# SRSF6 – Serine/arginine-rich splicing factor 6 in Bos taurus

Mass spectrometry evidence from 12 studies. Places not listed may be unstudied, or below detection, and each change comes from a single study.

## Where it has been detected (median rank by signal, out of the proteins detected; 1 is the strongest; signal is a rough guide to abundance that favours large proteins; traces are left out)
* myoblasts | no. 280 of 4800 (1 study)
* MDBK cells (Bos taurus with Caprine alphaherpesvirus 1) | no. 240 of 3100 (1 study)
* MDBK cells | no. 250 of 3100 (1 study)
* cumulus cells | no. 350 of 2100 (1 study)
* anterior pituitary | no. 610 of 3800 (1 study)
* testis | no. 660 of 4400 (1 study)
* blastocyst | no. 520 of 2200 (2 studies, 400 to 640)
* corpus luteum | no. 750 of 1700 (1 study)
* peripheral blood lymphocytes | no. 900 of 1900 (1 study)
* granulosa cells | no. 1300 of 4100 (1 study)
* rumen epithelium | no. 1300 of 3000 (1 study)

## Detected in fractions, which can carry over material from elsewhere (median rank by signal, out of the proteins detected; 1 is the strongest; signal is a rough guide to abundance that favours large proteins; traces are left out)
* endometrium, decellularized extracellular matrix | no. 88 of 1900 (1 study)
* ovarian medulla, decellularized extracellular matrix | no. 180 of 2200 (1 study)
* oviduct, decellularized extracellular matrix | no. 310 of 2500 (1 study)
* ovarian cortex, decellularized extracellular matrix | no. 270 of 1900 (1 study)

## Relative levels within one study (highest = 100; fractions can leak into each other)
* endometrium decellularized extracellular matrix 100, ovarian medulla decellularized extracellular matrix 59, ovarian cortex decellularized extracellular matrix 39, oviduct decellularized extracellular matrix 35

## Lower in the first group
* primary bovine myoblast lines derived from skeletal muscle and expanded in culture | conventional differentiation medium vs undifferentiated myoblasts in myoblast medium | 2.2× (n=2)

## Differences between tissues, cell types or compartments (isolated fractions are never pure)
* Bos taurus decellularized extracellular matrix | endometrium vs oviduct | 2.8× higher (n=10)
* Bos taurus decellularized extracellular matrix | ovarian cortex vs ovarian medulla | 1.5× lower (n=10)